Interaction partners of the RLTPR Q575E mutant in resting mouse CD4+ T cells

RLTPR (CARMIL2) is a T-cell scaffold protein required for CD28 costimulatory signalling, acting through CARMA1 (CARD11), and it also binds actin-capping protein. Mice were engineered to express a One-Strep-tagged RLTPR carrying a glutamine-to-glutamate substitution at position 575, and tagged complexes were purified with Strep-Tactin from expanded, unstimulated CD4+ T cells. Untagged wild-type CD4+ T cells processed the same way provide the background control.

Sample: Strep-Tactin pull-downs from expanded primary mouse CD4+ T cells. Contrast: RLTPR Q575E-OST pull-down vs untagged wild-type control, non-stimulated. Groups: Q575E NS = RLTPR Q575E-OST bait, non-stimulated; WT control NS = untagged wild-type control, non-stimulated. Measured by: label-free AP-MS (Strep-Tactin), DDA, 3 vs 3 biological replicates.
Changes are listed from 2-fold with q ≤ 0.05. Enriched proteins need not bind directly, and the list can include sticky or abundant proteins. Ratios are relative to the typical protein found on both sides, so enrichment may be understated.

Of 715 proteins tested, 3 were enriched.

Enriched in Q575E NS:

| gene | name | fold change |
| --- | --- | --- |
| Carmil2 | Capping protein, Arp2/3 and myosin-I linker protein 2 | 2300-fold |
| Card11 | Caspase recruitment domain-containing protein 11 | 950-fold |
| Capza2 | F-actin-capping protein subunit alpha-2 | 22-fold |

The mutant bait still co-purifies CARD11 and capping protein alpha-2. A bait-versus-untagged comparison like this shows what binds the mutant, but not how its binding differs from the wild-type protein.